**HEMA2 Glutamyl-tRNA reductase 2, chloroplastic, Arabidopsis thaliana**

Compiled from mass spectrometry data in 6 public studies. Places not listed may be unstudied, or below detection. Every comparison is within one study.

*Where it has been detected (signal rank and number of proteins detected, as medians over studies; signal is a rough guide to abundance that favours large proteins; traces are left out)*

• rosette	#450 of 4600 (2 studies, 120 to 770)
• leaf	#1300 of 2900 (2 studies, 890 to 1700)
• shoot	#2500 of 5200 (2 studies, 2400 to 2600)

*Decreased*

• 8 h high light vs normal light, in deg1 mutant, in leaves of 5-week-old Arabidopsis thaliana Col-0 plants: 3.8x (n=4)